arl1 ADP-ribosylation factor-like 1, Danio rerio

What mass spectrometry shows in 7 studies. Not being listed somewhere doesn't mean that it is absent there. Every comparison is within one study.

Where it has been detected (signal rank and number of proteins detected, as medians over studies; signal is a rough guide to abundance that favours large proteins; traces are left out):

- larval trunk — #460 of 5700 (1 study)
- PAC2 cells — #1000 of 6400 (1 study)
- eye — #1800 of 2700 (1 study)
- ventricle — #2800 of 5000 (1 study)
- atrium — #3100 of 5300 (1 study)
- liver — #3200 of 5200 (1 study)
- sperm — #3200 of 4700 (1 study)

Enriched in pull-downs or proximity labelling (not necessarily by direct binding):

- BONCAT (DBCO-agarose click) pull-downs from whole zebrafish larvae; AHA-labeled (4 mM, 48 h) vs unlabeled control: 27x (n=3)